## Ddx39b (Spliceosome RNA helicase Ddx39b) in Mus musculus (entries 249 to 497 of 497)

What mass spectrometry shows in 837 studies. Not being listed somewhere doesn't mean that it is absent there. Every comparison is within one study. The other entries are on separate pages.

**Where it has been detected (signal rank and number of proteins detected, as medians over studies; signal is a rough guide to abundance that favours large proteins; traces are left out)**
corpus callosum	no. 750 of 5100 (2 studies, 570 to 930)
EpH4 cells	no. 450 of 1800 (1 study)
small cell lung cancer cells	no. 800 of 5700 (1 study)
intestine	no. 830 of 6000 (4 studies, 380 to 2000)
RIL-175 cells	no. 470 of 1900 (1 study)
hippocampus	no. 700 of 4300 (39 studies, middle half 540 to 980)
small mesenteric artery	no. 350 of 1100 (1 study)
pancreas	no. 930 of 7400 (2 studies, 700 to 1200)
kidney	no. 770 of 5100 (25 studies, middle half 540 to 1000)
skin	no. 560 of 2600 (4 studies, 200 to 760)
subcutaneous white adipose tissue	no. 860 of 6100 (3 studies, 620 to 870)
MH22a cells	no. 890 of 6300 (1 study)
hepatocytes	no. 810 of 5300 (4 studies, 310 to 2000)
synovial fluid	no. 500 of 2000 (1 study)
alveolar macrophages	no. 730 of 4000 (1 study)
osteoclasts	no. 670 of 3400 (1 study)
striatum	no. 900 of 6100 (6 studies, 360 to 1300)
circle of Willis	no. 730 of 4000 (1 study)
CLU177 cells	no. 740 of 4100 (1 study)
late 1-cell embryo	no. 840 of 5200 (2 studies, 770 to 920)
brown adipose tissue	no. 810 of 4600 (9 studies, middle half 640 to 1100)
spinal cord	no. 680 of 3300 (5 studies, 360 to 2000)
superior mesenteric artery	no. 590 of 2400 (1 study)
lymph node T cells	no. 1000 of 7000 (1 study)
8-cell embryo	no. 770 of 3900 (2 studies, 450 to 1100)
MEF cells	no. 890 of 5100 (1 study)
pelvis	no. 970 of 6100 (1 study)
cortical astrocytes	no. 770 of 3900 (2 studies, 420 to 1100)
aorta	no. 750 of 3600 (5 studies, 540 to 1700)
lymph node fibroblastic reticular cells	no. 670 of 2800 (1 study)
N9 microglia	no. 1000 of 6300 (1 study)
soleus muscle	no. 830 of 4200 (7 studies, 490 to 1400)
quadriceps muscle	no. 840 of 4200 (2 studies, 420 to 1300)
MutuDC cells	no. 1100 of 6400 (1 study)
triceps brachii muscle	no. 590 of 2000 (1 study)
liver	no. 910 of 4800 (88 studies, middle half 720 to 1200)
prefrontal cortex	no. 1000 of 5600 (4 studies, 830 to 1400)
heart	no. 810 of 3600 (31 studies, middle half 680 to 1100)
aortic root	no. 670 of 2400 (1 study)
MII oocytes	no. 990 of 5200 (3 studies, 790 to 1400)
right ventricle	no. 960 of 4800 (4 studies, 640 to 1700)
nucleus accumbens	no. 570 of 1700 (4 studies, 560 to 670)
femur	no. 1100 of 6200 (1 study)
flexor digitorum brevis muscle	no. 580 of 1700 (1 study)
heart infarct border zone	no. 770 of 2900 (1 study)
epididymal white adipose tissue	no. 990 of 4800 (5 studies, 300 to 1500)
cardiomyocytes	no. 920 of 3900 (2 studies, 490 to 1300)
left ventricle	no. 1000 of 4800 (5 studies, 540 to 1800)
medial forebrain bundle	no. 570 of 1500 (1 study)
motor cortex	no. 680 of 2100 (1 study)
embryonic heart ventricle	no. 330 of 500 (1 study)
C2C12 cells	no. 1200 of 6100 (2 studies, 700 to 1600)
mammary tumor cells	no. 790 of 2800 (2 studies, 680 to 900)
muscle-tendon junction	no. 880 of 3400 (1 study)
oocytes	no. 900 of 3600 (5 studies, 200 to 1300)
saliva	no. 790 of 2700 (1 study)
extensor digitorum longus muscle	no. 890 of 3400 (2 studies, 730 to 1100)
caudate putamen	no. 590 of 1500 (1 study)
B16-F10 cells	no. 1300 of 7400 (1 study)
skeletal muscle	no. 910 of 3500 (14 studies, middle half 780 to 1200)
cultured hippocampal neurons	no. 1000 of 4400 (1 study)
adipose tissue	no. 1300 of 6500 (1 study)
heart left ventricle	no. 1000 of 4200 (5 studies, 420 to 1800)
sciatic nerve	no. 1200 of 5500 (6 studies, 270 to 2100)
4-cell embryo	no. 990 of 3600 (2 studies, 560 to 1400)
muscle	no. 980 of 3500 (2 studies, 720 to 1200)
tibialis anterior muscle	no. 740 of 2000 (3 studies, 450 to 1000)
ventral mesencephalon	no. 650 of 1500 (1 study)
abscess interface (Mus musculus with Staphylococcus aureus)	no. 800 of 2200 (1 study)
LM3 cells	no. 1300 of 5800 (1 study)
liver-recruited macrophages	no. 1200 of 4600 (1 study)
monocytic MDSCs	no. 750 of 1900 (1 study)
rectus femoris muscle	no. 940 of 2700 (1 study)
colonic mucus	no. 710 of 1500 (1 study)
kidney cortex	no. 770 of 1700 (2 studies, 740 to 800)
ascites	no. 720 of 1500 (2 studies, 510 to 920)
small intestine epithelium	no. 1200 of 4200 (2 studies, 1100 to 1400)
aortic arch	no. 840 of 1900 (2 studies, 800 to 880)
primary hepatocytes	no. 1400 of 4900 (2 studies, 860 to 1800)
kidney abscess (Mus musculus with Staphylococcus aureus)	no. 920 of 2100 (1 study)
gastrocnemius muscle	no. 1100 of 3100 (6 studies, 660 to 1600)
colon epithelial cells	no. 1400 of 4700 (5 studies, 320 to 2500)
bronchoalveolar lavage fluid	no. 880 of 1900 (2 studies, 640 to 1100)
tear fluid	no. 740 of 1300 (2 studies, 650 to 840)
1-cell embryo	no. 1000 of 2500 (1 study)
bone marrow-derived macrophages (Mus musculus with Mycobacterium avium)	no. 960 of 2100 (1 study)
lens fiber cells	no. 1000 of 2300 (1 study)
E0771 cells	no. 1600 of 6000 (1 study)
cecal submucosal edema	no. 970 of 2100 (1 study)
sperm	no. 1500 of 4600 (2 studies, 1000 to 1900)
colon epithelium (Mus musculus with Citrobacter rodentium)	no. 1800 of 6300 (1 study)
tendon	no. 1200 of 3000 (2 studies, 1000 to 1400)
ventral tegmental area	no. 1300 of 3200 (1 study)
intestinal crypts	no. 1400 of 3800 (2 studies, 1200 to 1600)
blood plasma	no. 990 of 1700 (2 studies, 700 to 1300)
MPC3 cells	no. 1200 of 2500 (1 study)
full-grown oocytes	no. 1100 of 2200 (1 study)
lacrimal gland	no. 950 of 1500 (1 study)
cerebrospinal fluid	no. 1300 of 2500 (2 studies)
reticulocytes	no. 1200 of 2000 (1 study)
2-cell embryo	no. 1300 of 2200 (1 study)
C2C12 myoblasts	no. 1200 of 1700 (1 study)

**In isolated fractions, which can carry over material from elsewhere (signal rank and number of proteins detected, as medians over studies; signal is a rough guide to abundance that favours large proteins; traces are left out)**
embryonic stem cells, nuclear extract	no. 32 of 3200 (2 studies, 31 to 34)
liver, nucleus	no. 44 of 2800 (1 study)
brain, nucleus	no. 52 of 1600 (2 studies, 37 to 68)
J774 macrophages, light membranes	no. 120 of 3100 (1 study)
retina, membranes	no. 120 of 2600 (2 studies)
pachytene/diplotene/diakinesis spermatocytes, chromatin	no. 120 of 2000 (1 study)
embryonic stem cells, cytosol	no. 170 of 3300 (1 study)
pancreas, soluble fraction	no. 190 of 4000 (1 study)
pancreatic cancer cells, culture medium	no. 180 of 2800 (1 study)
retina outer nuclear layer, outer nuclear layer	no. 190 of 3200 (1 study)
embryonic stem cells, nucleus	no. 220 of 4200 (3 studies, 170 to 260)
bone marrow, membranes	no. 340 of 8500 (1 study)
cortical cultures, culture medium	no. 200 of 2500 (1 study)
cortical cultures, culture medium (Mus musculus with Human alphaherpesvirus 1)	no. 210 of 2600 (1 study)
liver, pericentric heterochromatin	no. 200 of 2100 (1 study)
forebrain excitatory neurons, nucleus	no. 200 of 2100 (1 study)
Neuro-2a cells, insoluble fraction	no. 120 of 800 (1 study)
embryonic stem cells, chromatin	no. 260 of 3400 (6 studies, 67 to 490)
C2C12 cells, nucleus	no. 340 of 5800 (1 study)
embryonic fibroblasts, culture medium	no. 220 of 2200 (2 studies, 170 to 280)
stem cells, chromatin	no. 320 of 4300 (1 study)
Tm1 cells, culture medium	no. 150 of 940 (1 study)
cerebral cortex, synaptoneurosomes	no. 460 of 8600 (1 study)
Melan-a cells, culture medium	no. 140 of 850 (1 study)
lung, nuclear extract	no. 430 of 7400 (1 study)
embryonic stem cells, acid-extracted histones	no. 140 of 720 (2 studies, 63 to 210)
early differentiated embryonic stem cells, chromatin	no. 330 of 4200 (1 study)
brain microvessels, microvascular fragments	no. 510 of 9100 (1 study)
brain, pericentric heterochromatin	no. 290 of 2800 (1 study)
bone marrow neutrophils, neutrophil extracellular traps	no. 370 of 4600 (1 study)
MIN6 cells, culture medium	no. 180 of 1100 (1 study)
mesothelial cells, membranes	no. 420 of 6000 (1 study)
8661 pancreatic cancer cells, culture medium	no. 280 of 2600 (1 study)
cancer-associated fibroblasts, culture medium	no. 330 of 3400 (1 study)
bone marrow neutrophils, neutrophil extracellular traps (Mus musculus with SFTS virus)	no. 390 of 4200 (1 study)
liver, nuclear extract	no. 480 of 6500 (1 study)
liver, extracellular matrix	no. 330 of 2800 (1 study)
brain endothelial cells, extracellular vesicles	no. 460 of 4900 (1 study)
leptotene/zygotene spermatocytes, chromatin	no. 270 of 1700 (1 study)
hepatocytes, culture medium	no. 250 of 1400 (1 study)
pluripotent stem cells, chromatin	no. 510 of 5600 (1 study)
hippocampus, cytosol	no. 660 of 7800 (1 study)
brain endothelial cells, culture medium	no. 350 of 2000 (1 study)
cerebral cortex, cytosol	no. 730 of 8200 (1 study)
cortical neuron soma, soma	no. 610 of 5800 (1 study)
fibroblasts, culture medium	no. 360 of 1900 (2 studies, 340 to 380)
epiblast stem cells, chromatin	no. 530 of 4000 (1 study)
iKras PDAC cells, OOPS organic phase	no. 440 of 2600 (1 study)
small intestine, extracellular vesicles	no. 260 of 900 (1 study)
reprogrammed hepatocytes, culture medium	no. 350 of 1700 (1 study)
bone marrow-derived macrophages, culture medium	no. 300 of 1200 (1 study)
gastrocnemius muscle, soluble fraction	no. 580 of 4300 (1 study)
bone marrow, cytoplasm	no. 760 of 7300 (1 study)
lung, soluble fraction	no. 410 of 1900 (1 study)
C2C12 myotubes, culture medium	no. 330 of 1200 (1 study)
GT1-7 cells, mitochondria	no. 560 of 3400 (1 study)
heart, membranes	no. 680 of 4900 (1 study)
hippocampus, soluble fraction	no. 370 of 1500 (1 study)
lung, extracellular vesicles	no. 600 of 3600 (1 study)
kidney, nuclear extract	no. 880 of 7200 (1 study)
astrocytes, culture medium	no. 610 of 3400 (1 study)
skeletal muscle, insoluble fraction	no. 440 of 1800 (1 study)
cortical neurons, membranes	no. 480 of 1900 (1 study)
induced regulatory T cells, cell surface	no. 520 of 2400 (1 study)
gonadal white adipocytes, culture medium	no. 930 of 6900 (1 study)
MC38 cells, culture medium	no. 470 of 1800 (1 study)
frontal cortex, synaptosomes	no. 640 of 3000 (1 study)
small intestinal epithelial cells, membranes	no. 930 of 6400 (1 study)
iKras PDAC cells, RNA-bound proteins (OOPS interface)	no. 550 of 2200 (1 study)
9091 pancreatic cancer cells, culture medium	no. 630 of 2700 (1 study)
cerebellum, synaptic membranes	no. 680 of 3000 (1 study)
small intestinal epithelial cells, cytosol	no. 880 of 4900 (1 study)
SCLC cells, extracellular vesicles	no. 610 of 2300 (1 study)
liver, cytoplasm	no. 1000 of 6600 (1 study)
brown adipocytes, mitochondria	no. 730 of 3200 (1 study)
embryonic fibroblasts, chromatin gradient fraction 4	no. 560 of 1900 (1 study)
lung, insoluble fraction	no. 580 of 2000 (1 study)
heart left ventricle, soluble fraction	no. 850 of 3800 (1 study)
intestinal organoids, mitochondria	no. 740 of 2700 (1 study)
embryonic fibroblasts, membranes	no. 890 of 3700 (1 study)
liver, post-nuclear supernatant	no. 940 of 3800 (1 study)
retina photoreceptor segments, photoreceptor segments	no. 860 of 3000 (1 study)
liver, membranes	no. 1000 of 3400 (1 study)
GT1-7 cells, light organelle pellet	no. 1000 of 3500 (1 study)
primary myoblasts, cytoplasm	no. 1100 of 3800 (1 study)
striatum, synaptosomes	no. 1900 of 7800 (1 study)
cerebral cortex, synaptosomes	no. 2200 of 8100 (1 study)
hippocampus, synaptosomes	no. 2300 of 8100 (1 study)

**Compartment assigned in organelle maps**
nucleus	liver, RAW264.7 cells
nucleus, non-chromatin	E14TG2a cells

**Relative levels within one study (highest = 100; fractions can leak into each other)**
spleen 100, cerebellum 56, telencephalon 51, lung 49, down to skeletal muscle 24
thymus 100, spleen 96, lung 8, kidney 5
blastocyst 100, morula 59, 8-cell embryo 43, 4-cell embryo 33, down to late 1-cell embryo 23
liver nucleus 100, brain nucleus 71, liver pericentric heterochromatin 21, brain pericentric heterochromatin 13
microglia 100, cultured microglia 38, BV-2 cells 35
bone marrow 100, spleen 87, brain 55, lung 54, down to heart 26
paw skin 100, dorsal root ganglion 87, dorsal spinal cord 48, sciatic nerve 29
fractions of neural stem cells: nucleus 100, cytosol 23, whole 23
cerebellum 100, septum 71, olfactory bulb 70, striatum 69, down to frontal cortex 48

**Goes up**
trametinib plus nintedanib (3 days) vs untreated, in secreted proteins in concentrated culture supernatant of mouse 9091 pancreatic cancer cells: 2-fold (n=3)
trametinib plus nintedanib (7 days) vs untreated, in secreted proteins in concentrated culture supernatant of mouse 9091 pancreatic cancer cells: 1.6-fold (n=3)
blastocyst vs full-grown oocyte, in blastocysts from C57BL/6J female x PWK/PhJ male mice, cultured in vitro from 8-cell embryos vs full-grown oocytes of C57BL/6J female mice: 4.8-fold (n=2)
120 h vs 0 h, in mouse embryonic stem cell-derived gastruloids: 1.6-fold (n=3)
Rbm20 R636Q knock-in vs wild type, in NP-40 soluble fraction of left ventricles of 14-17 week old mice: 1.3-fold (n=6)
unilateral ureteral obstruction vs sham operation, in kidney of adult mice: 2-fold (n=5)
Pkd1nl/nl vs wild type, in extracted fraction of kidneys from mice: 2.7-fold (n=4)
Maea conditional knockout vs wild type, in sorted blood reticulocytes of mice: 1.3-fold (n=3)
Ube2h conditional knockout (Vav1-Cre) vs wild type, in sorted blood reticulocytes of mice: 1.7-fold (n=3)
Maea conditional knockout (Vav1-Cre) vs wild type, in sorted blood reticulocytes of mice: 1.5-fold (n=2)
R6/2 vs non-carrier, both with astrocyte-targeted ZFP, in striatum of mice: 4-fold (n=3)

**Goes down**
low-quality vs standard-quality feeder layer, medium at 16 h, in conditioned medium of lethally irradiated mouse 3T3-J2 fibroblast feeder cells: 2-fold (n=3)
activated vs naive, in primary B cells from mouse lymph nodes: 1.8-fold (n=3)
anti-CD40 + IL-4 (40 h) vs naive, in B cells purified from lymph nodes of adult C57BL/6 mice: 2-fold (n=3)
anti-IgM + anti-CD40 + IL-4 (40 h) vs naive, in B cells purified from lymph nodes of adult C57BL/6 mice: 1.8-fold (n=3)
anti-IgM + IL-4 (40 h) vs naive, in B cells purified from lymph nodes of adult C57BL/6 mice: 2.1-fold (n=3)
4 weeks vs 1 week of age, in brain of C57BL/6J mice: 1.6-fold (n=9)
wild-type C. rodentium-attached cells (6 dpi) vs uninfected, in EpCAM+ colonic epithelial cells sorted from distal colon of C57BL/6 mice: 1.5-fold (n=3)
CRM12 C. rodentium-attached cells (6 dpi) vs uninfected, in EpCAM+ colonic epithelial cells sorted from distal colon of C57BL/6 mice: 1.6-fold (n=3)
Clpp knockout vs control, both with non-targeting siRNA, in immortalized mouse embryonic fibroblasts: 1.5-fold (n=3)
Clpp knockout plus Lonp1 knockdown vs control, in immortalized mouse embryonic fibroblasts: 1.6-fold (n=3)
4 weeks vs 1 week of age, in kidney of C57BL/6J mice: 2-fold (n=10)
Mettl9 knockout vs wild type, in neural stem cells differentiated in culture from mouse E14 embryonic stem cells: 1.5-fold (n=3)
postnatal day 5 vs day 2, in oocytes isolated from mouse ovaries: 1.5-fold (n=6)
postnatal day 15 vs day 10, in oocytes isolated from mouse ovaries: 2.1-fold (n=6)
activated (CD11a-positive) vs control (CD11a-negative) CD4+ T cells, in P2rx7 knockout mice, in flow-sorted splenic CD4+ T cells from Plasmodium chabaudi-infected mice at day 6 of infection: 1.8-fold (n=3)

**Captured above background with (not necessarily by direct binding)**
TurboID-expressing cells vs untransduced cells, both with biotin and PBS, in streptavidin pull-downs of biotinylated proteins from BV-2 mouse microglia expressing TurboID alone vs streptavidin pull-downs of biotinylated proteins from untransduced BV-2 mouse microglia: 2.9-fold (n=3)
anti-GR pull-down vs IgG pull-down, in wild-type cells, in anti-GR ChIP pull-downs from mouse embryonic fibroblasts: quantified only in wild-type GR (n=3)
wild-type Morc3-3xFLAG rescue pull-down vs untagged control pull-down, in anti-FLAG pull-downs from crosslinked chromatin of mouse embryonic stem cells: 2-fold (n=3)
TRF2 ChIP vs IgG ChIP, in ChIP pull-downs of crosslinked chromatin from mouse liver: 2.5-fold (n=4)
wild-type SFPQ pull-down vs empty vector, in co-immunoprecipitations from mouse N2A cells expressing HA-tagged human SFPQ variants or empty vector: 2.1-fold (n=4)

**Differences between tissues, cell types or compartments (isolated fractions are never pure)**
brain capillary fraction vs whole brain lysate, in Mus musculus: 2.8-fold lower (n=4)
isolated brain endothelial cells vs full brain tissue, in Mus musculus: 1.9-fold higher (n=4)
cerebellum vs hippocampus, males, in Mus musculus synaptic membranes: 5.1-fold higher (n=4)
cerebellum vs frontal cortex, in Mus musculus: 2-fold higher (n=8)
dentate gyrus granule cells vs CA pyramidal cells, in Mus musculus: 2-fold higher (n=2)
dorsal spinal cord vs dorsal root ganglia, in Mus musculus: 1.7-fold lower (n=6)
kidney vs liver, ZT4, in Mus musculus nuclear extract: 1.9-fold lower (n=3)
kidney vs liver, ZT7, in Mus musculus nuclear extract: 2.2-fold lower (n=3)
lung vs kidney, in Mus musculus: 1.6-fold higher (n=3)
nucleus vs whole cell input, in mouse neural stem cells: 4.4-fold higher (n=4)
nucleus vs cytosol, in mouse neural stem cells: 4.3-fold higher (n=4)
outer nuclear layer vs photoreceptor segments, in control mice, in Mus musculus: 6.1-fold higher (n=6)
TIS vs parental cell lysate, in Mus musculus T-cell blasts: 97-fold lower (n=3)
exosomes vs parental cell lysate, in Mus musculus T-cell blasts: 6.8-fold lower (n=3)
exosomes vs parental cell lysate, in Mus musculus T-cell blasts: 3.2-fold lower (n=3)

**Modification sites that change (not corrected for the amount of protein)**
T172 phosphorylation (Q9Z1N5): JAK2 V617F vs wild-type JAK2, both untreated, in mouse Ba/F3 pro-B cells expressing JAK2: 2-fold higher (n=4)
T172 phosphorylation (Q9Z1N5): HBSS starvation (1 h) vs fed DMEM, in ULK1-re-expressing cells, in ULK1/ULK2 double knockout mouse embryonic fibroblasts: 1.7-fold higher (n=5)